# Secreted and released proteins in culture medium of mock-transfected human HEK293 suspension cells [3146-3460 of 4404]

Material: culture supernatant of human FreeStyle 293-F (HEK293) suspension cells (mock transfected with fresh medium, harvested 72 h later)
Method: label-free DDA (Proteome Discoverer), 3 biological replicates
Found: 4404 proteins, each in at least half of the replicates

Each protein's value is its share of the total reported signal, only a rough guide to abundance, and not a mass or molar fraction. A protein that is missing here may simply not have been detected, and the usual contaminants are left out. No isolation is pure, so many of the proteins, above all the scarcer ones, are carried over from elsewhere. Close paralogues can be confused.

| Rank | Gene | Protein name | Share (ppm) |
| --- | --- | --- | --- |
| 3146 | IGSF10 | Immunoglobulin superfamily member 10 | 7.3 |
| 3147 | NTN4 | Netrin-4 | 7.2 |
| 3148 | ATP6V1C1 | V-type proton ATPase subunit C 1 | 7.2 |
| 3149 | SCAMP1 | Secretory carrier-associated membrane protein 1 | 7.2 |
| 3150 | PRKRA | Interferon-inducible double-stranded RNA-dependent protein kinase activator A | 7.2 |
| 3151 | HTRA2 | Serine protease HTRA2, mitochondrial | 7.2 |
| 3152 | SPR | Sepiapterin reductase | 7.2 |
| 3153 | RBBP5 | Retinoblastoma-binding protein 5 | 7.2 |
| 3154 | PRP4K | Serine/threonine-protein kinase PRP4 homolog | 7.2 |
| 3155 | FIP1L1 | Pre-mRNA 3'-end-processing factor FIP1 | 7.2 |
| 3156 | ASPH | Aspartyl/asparaginyl beta-hydroxylase | 7.2 |
| 3157 | NIPBL | Nipped-B protein | 7.2 |
| 3158 | CNOT2 | CCR4-NOT transcription complex subunit 2 | 7.2 |
| 3159 | PWP1 | Periodic tryptophan protein 1 homolog | 7.2 |
| 3160 | PPP1R14C | Protein phosphatase 1 regulatory subunit 14C | 7.2 |
| 3161 | CLSTN2 | Calsyntenin-2 | 7.2 |
| 3162 | DPH2 | 2-(3-amino-3-carboxypropyl)histidine synthase subunit 2 | 7.1 |
| 3163 | CWC27 | Spliceosome-associated protein CWC27 homolog | 7.1 |
| 3164 | GNB2 | Guanine nucleotide-binding protein G(I)/G(S)/G(T) subunit beta-2 | 7.1 |
| 3165 | NUP160 | Nuclear pore complex protein Nup160 | 7.1 |
| 3166 | NDC1 | Nucleoporin NDC1 | 7.1 |
| 3167 | OARD1 | ADP-ribose glycohydrolase OARD1 | 7.1 |
| 3168 | LAMP1 | Lysosome-associated membrane glycoprotein 1 | 7.1 |
| 3169 | TOR2A | Torsin-2A | 7.1 |
| 3170 | TMEM237 | Transmembrane protein 237 | 7.1 |
| 3171 | ZC3H11A | Zinc finger CCCH domain-containing protein 11A | 7.1 |
| 3172 | UBE2D1 | Ubiquitin-conjugating enzyme E2 D1 | 7.1 |
| 3173 | BNIP1 | Vesicle transport protein SEC20 | 7 |
| 3174 | RIOK1 | Serine/threonine-protein kinase RIO1 | 7 |
| 3175 | PXN | Paxillin | 7 |
| 3176 | ELP3 | Elongator complex protein 3 | 7 |
| 3177 | MRPS25 | Small ribosomal subunit protein mS25 | 7 |
| 3178 | PIK3R4 | Phosphoinositide 3-kinase regulatory subunit 4 | 7 |
| 3179 | SMARCAD1 | SWI/SNF-related matrix-associated actin-dependent regulator of chromatin subfamily A containing DEAD/H box 1 | 7 |
| 3180 | SOAT1 | Sterol O-acyltransferase 1 | 7 |
| 3181 | VPS52 | Vacuolar protein sorting-associated protein 52 homolog | 7 |
| 3182 | WAC | WW domain-containing adapter protein with coiled-coil | 7 |
| 3183 | TRIP6 | Thyroid receptor-interacting protein 6 | 7 |
| 3184 | IKBKB | Inhibitor of nuclear factor kappa-B kinase subunit beta | 7 |
| 3185 | DPH5 | Diphthine methyl ester synthase | 7 |
| 3186 | H3BQ06 | Rab-GAP TBC domain-containing protein | 6.9 |
| 3187 | ARFGAP3 | ADP-ribosylation factor GTPase-activating protein 3 | 6.9 |
| 3188 | CBX8 | Chromobox protein homolog 8 | 6.9 |
| 3189 | AAAS | Aladin | 6.9 |
| 3190 | EXOSC3 | Exosome complex component RRP40 | 6.9 |
| 3191 | PRKCA | Protein kinase C alpha type | 6.9 |
| 3192 | ACBD5 | Acyl-CoA-binding domain-containing protein 5 | 6.9 |
| 3193 | MRPL12 | Large ribosomal subunit protein bL12m | 6.9 |
| 3194 | ACSS2 | Acetyl-coenzyme A synthetase, cytoplasmic | 6.9 |
| 3195 | SYPL1 | Synaptophysin-like protein 1 | 6.9 |
| 3196 | NOVA2 | RNA-binding protein Nova-2 | 6.9 |
| 3197 | GNAI1 | Guanine nucleotide-binding protein G(i) subunit alpha-1 | 6.9 |
| 3198 | VPS53 | Vacuolar protein sorting-associated protein 53 homolog | 6.8 |
| 3199 | MTHFD2 | Bifunctional methylenetetrahydrofolate dehydrogenase/cyclohydrolase, mitochondrial | 6.8 |
| 3200 | MTX2 | Metaxin-2 | 6.8 |
| 3201 | NDUFB10 | NADH dehydrogenase [ubiquinone] 1 beta subcomplex subunit 10 | 6.8 |
| 3202 | SNF8 | Vacuolar-sorting protein SNF8 | 6.8 |
| 3203 | WRNIP1 | ATPase WRNIP1 | 6.8 |
| 3204 | MCCC2 | Methylcrotonoyl-CoA carboxylase beta chain, mitochondrial | 6.8 |
| 3205 | NMB | Neuromedin-B | 6.8 |
| 3206 | ANAPC7 | Anaphase-promoting complex subunit 7 | 6.8 |
| 3207 | PPP6R2 | Serine/threonine-protein phosphatase 6 regulatory subunit 2 | 6.8 |
| 3208 | STXBP3 | Syntaxin-binding protein 3 | 6.8 |
| 3209 | DIP2A | Disco-interacting protein 2 homolog A | 6.8 |
| 3210 | POLR2L | DNA-directed RNA polymerases I, II, and III subunit RPABC5 | 6.8 |
| 3211 | TMEM106B | Transmembrane protein 106B | 6.8 |
| 3212 | ITCH | E3 ubiquitin-protein ligase | 6.8 |
| 3213 | GCFC2 | Intron Large complex component GCFC2 | 6.7 |
| 3214 | PTCD3 | Small ribosomal subunit protein mS39 | 6.7 |
| 3215 | NFS1 | Cysteine desulfurase | 6.7 |
| 3216 | TMED10 | Transmembrane emp24 domain-containing protein 10 | 6.7 |
| 3217 | C17orf75 | Protein Njmu-R1 | 6.7 |
| 3218 | DOHH | Deoxyhypusine hydroxylase | 6.7 |
| 3219 | ERC1 | ELKS/Rab6-interacting/CAST family member 1 | 6.7 |
| 3220 | AKAP8 | A-kinase anchor protein 8 | 6.7 |
| 3221 | USP22 | Ubiquitin carboxyl-terminal hydrolase 22 | 6.7 |
| 3222 | CHAF1A | Chromatin assembly factor 1 subunit A | 6.7 |
| 3223 | MRPS5 | Small ribosomal subunit protein uS5m | 6.7 |
| 3224 | APIP | Methylthioribulose-1-phosphate dehydratase | 6.7 |
| 3225 | HAUS4 | HAUS augmin-like complex subunit 4 | 6.7 |
| 3226 | GTF3C4 | General transcription factor 3C polypeptide 4 | 6.7 |
| 3227 | QTRT1 | Queuine tRNA-ribosyltransferase catalytic subunit 1 | 6.6 |
| 3228 | SEC16A | Protein transport protein Sec16A | 6.6 |
| 3229 | ACP6 | Lysophosphatidic acid phosphatase type 6 | 6.6 |
| 3230 | MTX3 | Metaxin-3 | 6.6 |
| 3231 | JAM3 | Junctional adhesion molecule C | 6.6 |
| 3232 | RNF214 | RING finger protein 214 | 6.6 |
| 3233 | KIF2A | Kinesin-like protein KIF2A | 6.6 |
| 3234 | AGAP3 | Arf-GAP with GTPase, ANK repeat and PH domain-containing protein 3 | 6.6 |
| 3235 | POLR1G | DNA-directed RNA polymerase I subunit RPA34 | 6.6 |
| 3236 | A0A087WV05 | c-Myc-binding protein | 6.6 |
| 3237 | LPCAT1 | Lysophosphatidylcholine acyltransferase 1 | 6.5 |
| 3238 | UBR5 | E3 ubiquitin-protein ligase UBR5 | 6.5 |
| 3239 | ARSK | Arylsulfatase K | 6.5 |
| 3240 | ARL6IP5 | PRA1 family protein 3 | 6.5 |
| 3241 | TSPAN3 | Tetraspanin-3 | 6.5 |
| 3242 | CREG1 | Protein CREG1 | 6.5 |
| 3243 | POLR1A | DNA-directed RNA polymerase I subunit RPA1 | 6.5 |
| 3244 | EXOC2 | Exocyst complex component 2 | 6.5 |
| 3245 | UBL5 | Ubiquitin-like protein 5 | 6.5 |
| 3246 | ZMAT2 | Zinc finger matrin-type protein 2 | 6.5 |
| 3247 | MOCS2 | Molybdopterin synthase sulfur carrier subunit | 6.5 |
| 3248 | CNOT10 | CCR4-NOT transcription complex subunit 10 | 6.5 |
| 3249 | EXOC3 | Exocyst complex component 3 | 6.5 |
| 3250 | ARHGEF2 | Guanine nucleotide exchange factor H1 | 6.4 |
| 3251 | BRD4 | Bromodomain-containing protein 4 | 6.4 |
| 3252 | DDA1 | DET1- and DDB1-associated protein 1 | 6.4 |
| 3253 | RNF115 | E3 ubiquitin-protein ligase RNF115 | 6.4 |
| 3254 | PDCL | Phosducin-like protein | 6.4 |
| 3255 | RSRC2 | Arginine/serine-rich coiled-coil protein 2 | 6.4 |
| 3256 | GPM6B | Neuronal membrane glycoprotein M6-b | 6.4 |
| 3257 | RBPJ | Recombining binding protein suppressor of hairless | 6.4 |
| 3258 | NIPSNAP3A | Protein NipSnap homolog 3A | 6.4 |
| 3259 | TNPO2 | Transportin-2 | 6.4 |
| 3260 | HSPA14 | Heat shock 70 kDa protein 14 | 6.4 |
| 3261 | CDK12 | Cyclin-dependent kinase 12 | 6.4 |
| 3262 | ENPP4 | Bis(5'-adenosyl)-triphosphatase ENPP4 | 6.4 |
| 3263 | SUPV3L1 | ATP-dependent RNA helicase SUPV3L1, mitochondrial | 6.4 |
| 3264 | DHCR24 | Delta(24)-sterol reductase | 6.4 |
| 3265 | TIMELESS | Protein timeless homolog | 6.3 |
| 3266 | DBI | Acyl-CoA-binding protein | 6.3 |
| 3267 | PEX19 | Peroxin-19 | 6.3 |
| 3268 | FPGS | Folylpolyglutamate synthase, mitochondrial | 6.3 |
| 3269 | TRAPPC12 | Trafficking protein particle complex subunit 12 | 6.3 |
| 3270 | SPTLC1 | Serine palmitoyltransferase 1 | 6.3 |
| 3271 | TMEM33 | Transmembrane protein 33 | 6.3 |
| 3272 | ARMC6 | Armadillo repeat-containing protein 6 | 6.3 |
| 3273 | PRIM2 | DNA primase large subunit | 6.3 |
| 3274 | DDHD2 | Triacylglycerol hydrolase DDHD2 | 6.3 |
| 3275 | CCDC47 | PAT complex subunit CCDC47 | 6.3 |
| 3276 | POR | NADPH--cytochrome P450 reductase | 6.3 |
| 3277 | CSTF2T | Cleavage stimulation factor subunit 2 tau variant | 6.3 |
| 3278 | CHD8 | Chromodomain-helicase-DNA-binding protein 8 | 6.2 |
| 3279 | AAR2 | Protein AAR2 homolog | 6.2 |
| 3280 | TECR | Very-long-chain enoyl-CoA reductase | 6.2 |
| 3281 | KLRG2 | Killer cell lectin-like receptor subfamily G member 2 | 6.2 |
| 3282 | ZWILCH | Protein zwilch homolog | 6.2 |
| 3283 | ADNP | Activity-dependent neuroprotector homeobox protein | 6.2 |
| 3284 | FNDC3A | Fibronectin type-III domain-containing protein 3A | 6.2 |
| 3285 | TOM1L2 | TOM1-like protein 2 | 6.1 |
| 3286 | ADAMTS9 | A disintegrin and metalloproteinase with thrombospondin motifs 9 | 6.1 |
| 3287 | TRIM33 | E3 ubiquitin-protein ligase TRIM33 | 6.1 |
| 3288 | TGOLN2 | Trans-Golgi network integral membrane protein 2 | 6.1 |
| 3289 | SON | Protein SON | 6.1 |
| 3290 | ATP2B1 | Plasma membrane calcium-transporting ATPase 1 | 6.1 |
| 3291 | ZMYND8 | Protein kinase C-binding protein 1 | 6.1 |
| 3292 | ZNF830 | Zinc finger protein 830 | 6.1 |
| 3293 | LIMS1 | LIM and senescent cell antigen-like-containing domain protein 1 | 6.1 |
| 3294 | DCTN6 | Dynactin subunit 6 | 6 |
| 3295 | XPNPEP3 | Xaa-Pro aminopeptidase 3 | 6 |
| 3296 | PEA15 | Astrocytic phosphoprotein PEA-15 | 6 |
| 3297 | OSBPL1A | Oxysterol-binding protein-related protein 1 | 6 |
| 3298 | COQ8A | Atypical kinase COQ8A, mitochondrial | 6 |
| 3299 | CASTOR2 | Cytosolic arginine sensor for mTORC1 subunit 2 | 6 |
| 3300 | MRPS15 | Small ribosomal subunit protein uS15m | 6 |
| 3301 | CGGBP1 | CGG triplet repeat-binding protein 1 | 6 |
| 3302 | WFS1 | Wolframin | 6 |
| 3303 | SCAF8 | SR-related and CTD-associated factor 8 | 6 |
| 3304 | HIP1R | Huntingtin-interacting protein 1-related protein | 6 |
| 3305 | NDUFS2 | NADH dehydrogenase [ubiquinone] iron-sulfur protein 2, mitochondrial | 5.9 |
| 3306 | ADAMTS3 | A disintegrin and metalloproteinase with thrombospondin motifs 3 | 5.9 |
| 3307 | UTP14A | U3 small nucleolar RNA-associated protein 14 homolog A | 5.9 |
| 3308 | CDC23 | Cell division cycle protein 23 homolog | 5.9 |
| 3309 | ILVBL | 2-hydroxyacyl-CoA lyase 2 | 5.9 |
| 3310 | TRIM65 | E3 ubiquitin-protein ligase TRIM65 | 5.9 |
| 3311 | ATP5PO | ATP synthase peripheral stalk subunit OSCP, mitochondrial | 5.9 |
| 3312 | LAMTOR5 | Ragulator complex protein LAMTOR5 | 5.9 |
| 3313 | ACAP2 | Arf-GAP with coiled-coil, ANK repeat and PH domain-containing protein 2 | 5.9 |
| 3314 | CMSS1 | Protein CMSS1 | 5.9 |
| 3315 | MRPL40 | Large ribosomal subunit protein mL40 | 5.9 |
| 3316 | ANKRD40 | Ankyrin repeat domain-containing protein 40 | 5.9 |
| 3317 | TMEM43 | Transmembrane protein 43 | 5.9 |
| 3318 | FLOT1 | Flotillin | 5.8 |
| 3319 | POGLUT2 | Protein O-glucosyltransferase 2 | 5.8 |
| 3320 | AASS | Alpha-aminoadipic semialdehyde synthase, mitochondrial | 5.8 |
| 3321 | PGRMC2 | Membrane-associated progesterone receptor component 2 | 5.8 |
| 3322 | MYH14 | Myosin-14 | 5.8 |
| 3323 | PCDHGC3 | Protocadherin gamma-C3 | 5.8 |
| 3324 | AMZ2 | Archaemetzincin-2 | 5.8 |
| 3325 | MAP2K7 | Dual specificity mitogen-activated protein kinase kinase 7 | 5.8 |
| 3326 | GPRASP2 | G-protein coupled receptor-associated sorting protein 2 | 5.7 |
| 3327 | TJP2 | Tight junction protein 2 | 5.7 |
| 3328 | SLC25A4 | ADP/ATP translocase 1 | 5.7 |
| 3329 | SCO1 | Protein SCO1 homolog, mitochondrial | 5.7 |
| 3330 | MECR | Enoyl-[acyl-carrier-protein] reductase, mitochondrial | 5.7 |
| 3331 | FBXW9 | F-box/WD repeat-containing protein 9 | 5.7 |
| 3332 | KNOP1 | Lysine-rich nucleolar protein 1 | 5.7 |
| 3333 | POLDIP3 | Polymerase delta-interacting protein 3 | 5.7 |
| 3334 | MEAK7 | MTOR-associated protein MEAK7 | 5.7 |
| 3335 | MTMR1 | Phosphatidylinositol-3,5-bisphosphate 3-phosphatase | 5.7 |
| 3336 | AGO1 | Protein argonaute-1 | 5.7 |
| 3337 | INPP1 | Inositol polyphosphate 1-phosphatase | 5.7 |
| 3338 | PNMA2 | Paraneoplastic antigen Ma2 | 5.6 |
| 3339 | HSD17B12 | Very-long-chain 3-oxoacyl-CoA reductase | 5.6 |
| 3340 | SDHB | Succinate dehydrogenase [ubiquinone] iron-sulfur subunit, mitochondrial | 5.6 |
| 3341 | MRPL11 | Large ribosomal subunit protein uL11m | 5.6 |
| 3342 | MLST8 | Target of rapamycin complex subunit LST8 | 5.6 |
| 3343 | CLCC1 | Chloride channel CLIC-like protein 1 | 5.6 |
| 3344 | VIRMA | Protein virilizer homolog | 5.6 |
| 3345 | CSF1 | Macrophage colony-stimulating factor 1 | 5.6 |
| 3346 | WTAP | Pre-mRNA-splicing regulator WTAP | 5.6 |
| 3347 | TSSC4 | U5 small nuclear ribonucleoprotein TSSC4 | 5.6 |
| 3348 | GPRIN1 | G protein-regulated inducer of neurite outgrowth 1 | 5.6 |
| 3349 | PCTP | Phosphatidylcholine transfer protein | 5.6 |
| 3350 | NDUFS6 | NADH dehydrogenase [ubiquinone] iron-sulfur protein 6, mitochondrial | 5.5 |
| 3351 | PRPF38A | Pre-mRNA-splicing factor 38A | 5.5 |
| 3352 | DCAKD | Dephospho-CoA kinase domain-containing protein | 5.5 |
| 3353 | ZMYM4 | Zinc finger MYM-type protein 4 | 5.5 |
| 3354 | NPM3 | Nucleoplasmin-3 | 5.5 |
| 3355 | TRA2A | Transformer-2 protein homolog alpha | 5.5 |
| 3356 | EBNA1BP2 | Probable rRNA-processing protein EBP2 | 5.5 |
| 3357 | DNAJC11 | DnaJ homolog subfamily C member 11 | 5.5 |
| 3358 | GLCE | D-glucuronyl C5-epimerase | 5.5 |
| 3359 | ZNF644 | Zinc finger protein 644 | 5.5 |
| 3360 | MAPRE3 | Microtubule-associated protein RP/EB family member 3 | 5.5 |
| 3361 | IRF2BP1 | Interferon regulatory factor 2-binding protein 1 | 5.5 |
| 3362 | EEFSEC | Selenocysteine-specific elongation factor | 5.5 |
| 3363 | HINT3 | Adenosine 5'-monophosphoramidase HINT3 | 5.5 |
| 3364 | FHOD1 | FH1/FH2 domain-containing protein 1 | 5.5 |
| 3365 | TCF25 | Ribosome quality control complex subunit TCF25 | 5.5 |
| 3366 | ERGIC1 | Endoplasmic reticulum-Golgi intermediate compartment protein 1 | 5.4 |
| 3367 | FNBP1L | Formin-binding protein 1-like | 5.4 |
| 3368 | CDC16 | Cell division cycle protein 16 homolog | 5.4 |
| 3369 | DHRS7B | Dehydrogenase/reductase SDR family member 7B | 5.4 |
| 3370 | NPTN | Neuroplastin | 5.4 |
| 3371 | CNOT3 | CCR4-NOT transcription complex subunit 3 | 5.4 |
| 3372 | COMMD5 | COMM domain-containing protein 5 | 5.4 |
| 3373 | KIAA1191 | Putative monooxygenase p33MONOX | 5.4 |
| 3374 | POLR3C | DNA-directed RNA polymerase III subunit RPC3 | 5.4 |
| 3375 | CERT1 | Ceramide transfer protein | 5.4 |
| 3376 | DYNC2H1 | Cytoplasmic dynein 2 heavy chain 1 | 5.4 |
| 3377 | NDE1 | Nuclear distribution protein nudE homolog 1 | 5.4 |
| 3378 | MLF2 | Myeloid leukemia factor 2 | 5.3 |
| 3379 | SH3BP1 | SH3 domain-binding protein 1 | 5.3 |
| 3380 | MRC2 | C-type mannose receptor 2 | 5.3 |
| 3381 | ERCC4 | DNA repair endonuclease XPF | 5.3 |
| 3382 | RPAP1 | RNA polymerase II-associated protein 1 | 5.3 |
| 3383 | KLC3 | Kinesin light chain 3 | 5.3 |
| 3384 | BLOC1S3 | Biogenesis of lysosome-related organelles complex 1 subunit 3 | 5.3 |
| 3385 | PARD3 | Partitioning defective 3 homolog | 5.3 |
| 3386 | CHUK | Inhibitor of nuclear factor kappa-B kinase subunit alpha | 5.3 |
| 3387 | C19orf53 | Leydig cell tumor 10 kDa protein homolog | 5.3 |
| 3388 | SQSTM1 | Sequestosome-1 | 5.2 |
| 3389 | UTRN | Utrophin | 5.2 |
| 3390 | RFTN1 | Raft-linking protein, isoform CRA_c | 5.2 |
| 3391 | MARK3 | MAP/microtubule affinity-regulating kinase 3 | 5.2 |
| 3392 | C2CD5 | C2 domain-containing protein 5 | 5.2 |
| 3393 | MAEA | E3 ubiquitin-protein transferase MAEA | 5.2 |
| 3394 | POLA2 | DNA polymerase alpha subunit B | 5.2 |
| 3395 | CEPT1 | Choline/ethanolaminephosphotransferase 1 | 5.2 |
| 3396 | MPP7 | MAGUK p55 subfamily member 7 | 5.2 |
| 3397 | COA3 | Cytochrome c oxidase assembly factor 3 homolog, mitochondrial | 5.2 |
| 3398 | CHD1L | Chromodomain-helicase-DNA-binding protein 1-like | 5.2 |
| 3399 | ANAPC5 | Anaphase-promoting complex subunit 5 | 5.2 |
| 3400 | ETNK1 | Ethanolamine kinase 1 | 5.2 |
| 3401 | GPR180 | Integral membrane protein GPR180 | 5.2 |
| 3402 | ECM1 | Extracellular matrix protein 1 | 5.1 |
| 3403 | NTS | Neurotensin/neuromedin N | 5.1 |
| 3404 | KIF21A | Kinesin-like protein KIF21A | 5.1 |
| 3405 | PEX3 | Peroxisomal biogenesis factor 3 | 5.1 |
| 3406 | SREK1 | Splicing regulatory glutamine/lysine-rich protein 1 | 5.1 |
| 3407 | C1orf52 | UPF0690 protein C1orf52 | 5.1 |
| 3408 | ARL8B | ADP-ribosylation factor-like protein 8B | 5.1 |
| 3409 | DDX10 | Probable ATP-dependent RNA helicase DDX10 | 5.1 |
| 3410 | B4GALT7 | Beta-1,4-galactosyltransferase 7 | 5.1 |
| 3411 | MRPL21 | Large ribosomal subunit protein bL21m | 5.1 |
| 3412 | DCBLD1 | Discoidin, CUB and LCCL domain-containing protein 1 | 5.1 |
| 3413 | DHCR7 | 7-dehydrocholesterol reductase | 5.1 |
| 3414 | GTPBP4 | GTP-binding protein 4 | 5 |
| 3415 | RAI14 | Ankycorbin | 5 |
| 3416 | BUD31 | Protein BUD31 homolog | 5 |
| 3417 | OXA1L | Mitochondrial inner membrane protein OXA1L | 5 |
| 3418 | METTL2B | tRNA N(3)-cytidine methyltransferase METTL2B | 5 |
| 3419 | HOOK3 | Protein Hook homolog 3 | 5 |
| 3420 | TMED7-TICAM2 | Protein TMED7-TICAM2 | 5 |
| 3421 | WDR13 | WD repeat-containing protein 13 | 5 |
| 3422 | MENT | Protein MENT | 5 |
| 3423 | SRA1 | Steroid receptor RNA activator 1 | 5 |
| 3424 | RAP1A | Ras-related protein Rap-1A | 4.9 |
| 3425 | GPT2 | Alanine aminotransferase 2 | 4.9 |
| 3426 | MECP2 | Methyl-CpG-binding protein 2 | 4.9 |
| 3427 | RCOR1 | REST corepressor 1 | 4.9 |
| 3428 | MMTAG2 | Multiple myeloma tumor-associated protein 2 | 4.9 |
| 3429 | ARL6IP4 | ADP-ribosylation factor-like protein 6-interacting protein 4 | 4.9 |
| 3430 | ATPAF1 | ATP synthase mitochondrial F1 complex assembly factor 1 | 4.9 |
| 3431 | OXNAD1 | Oxidoreductase NAD-binding domain-containing protein 1 | 4.9 |
| 3432 | CEP97 | Centrosomal protein of 97 kDa | 4.9 |
| 3433 | LAMTOR4 | Late endosomal/lysosomal adaptor and MAPK and MTOR activator 4 | 4.9 |
| 3434 | HNRNPH2 | Heterogeneous nuclear ribonucleoprotein H2 | 4.9 |
| 3435 | TSFM | Elongation factor Ts, mitochondrial | 4.9 |
| 3436 | CYC1 | Cytochrome c1, heme protein, mitochondrial | 4.9 |
| 3437 | GPATCH4 | G patch domain-containing protein 4 | 4.8 |
| 3438 | MYO1E | Unconventional myosin-Ie | 4.8 |
| 3439 | VPS16 | Vacuolar protein sorting-associated protein 16 homolog | 4.8 |
| 3440 | ARK2N | Protein ARK2N | 4.8 |
| 3441 | DPM1 | Dolichol-phosphate mannosyltransferase subunit 1 | 4.8 |
| 3442 | GAS1 | Growth arrest-specific protein 1 | 4.8 |
| 3443 | RING1 | E3 ubiquitin-protein ligase RING1 | 4.8 |
| 3444 | AFG2A | ATPase family gene 2 protein homolog A | 4.8 |
| 3445 | LRWD1 | Leucine-rich repeat and WD repeat-containing protein 1 | 4.8 |
| 3446 | A0A3B3ISV5 | Leucine-rich repeat-containing protein 57 | 4.8 |
| 3447 | GOLGA4 | Golgin subfamily A member 4 | 4.8 |
| 3448 | SCAMP4 | Secretory carrier-associated membrane protein 4 | 4.8 |
| 3449 | ST8SIA4 | CMP-N-acetylneuraminate-poly-alpha-2,8-sialyltransferase | 4.8 |
| 3450 | PACSIN3 | Protein kinase C and casein kinase substrate in neurons protein 3 | 4.7 |
| 3451 | ERCC3 | General transcription and DNA repair factor IIH helicase/translocase subunit XPB | 4.7 |
| 3452 | RPUSD2 | Pseudouridylate synthase RPUSD2 | 4.7 |
| 3453 | ARGLU1 | Arginine and glutamate-rich protein 1 | 4.7 |
| 3454 | DDX27 | Probable ATP-dependent RNA helicase DDX27 | 4.7 |
| 3455 | SNRNP27 | U4/U6.U5 small nuclear ribonucleoprotein 27 kDa protein | 4.7 |
| 3456 | LMAN2L | VIP36-like protein | 4.7 |
| 3457 | UBE2E1 | Ubiquitin-conjugating enzyme E2 E1 | 4.7 |
| 3458 | KNTC1 | Kinetochore-associated protein 1 | 4.7 |
| 3459 | SLC20A1 | Sodium-dependent phosphate transporter 1 | 4.7 |
| 3460 | EBP | 3-beta-hydroxysteroid-Delta(8),Delta(7)-isomerase | 4.7 |